Tfip11 (Tuftelin-interacting protein 11) in Rattus norvegicus

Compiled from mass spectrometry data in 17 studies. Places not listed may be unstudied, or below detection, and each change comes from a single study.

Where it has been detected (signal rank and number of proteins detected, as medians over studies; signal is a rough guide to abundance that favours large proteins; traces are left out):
- R28 cells | no. 1300 of 4200 (1 study)
- heart primordium | no. 1900 of 7200 (1 study)
- INS-1 832/13 cells | no. 1300 of 3200 (1 study)
- primitive heart tube | no. 2200 of 7100 (1 study)
- INS-1E cells | no. 3000 of 10000 (1 study)
- spinal cord | no. 2400 of 6000 (2 studies, 2000 to 2800)
- bone marrow mesenchymal stromal cells | no. 2700 of 7300 (1 study)
- INS-1 cells | no. 2300 of 5000 (1 study)
- RCS cells | no. 2000 of 3400 (1 study)
- heart | no. 2900 of 6700 (1 study)
- neurointermediate lobe of pituitary | no. 3400 of 7400 (2 studies, 3200 to 3500)
- NR8383 cells | no. 3100 of 6000 (1 study)
- frontal cortex | no. 3300 of 6700 (1 study)
- cortical neurons | no. 2900 of 4700 (1 study)
- glomerulus | no. 4100 of 6200 (1 study)
- cultured neuronal cells | no. 4200 of 6300 (1 study)

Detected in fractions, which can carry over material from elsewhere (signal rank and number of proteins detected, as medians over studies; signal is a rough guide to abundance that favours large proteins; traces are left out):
- INS-1E cells, nucleus | no. 800 of 9300 (1 study)

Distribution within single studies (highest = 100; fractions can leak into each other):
- fractions of INS-1E cells: nucleus 100, whole 11, membranes 10, cytoplasm 3

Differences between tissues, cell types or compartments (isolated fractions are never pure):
- Rattus norvegicus INS-1E cells | cytoplasm vs total lysate | 4.8× lower (n=3)
- Rattus norvegicus INS-1E cells | nucleus vs total lysate | 8.1× higher (n=3)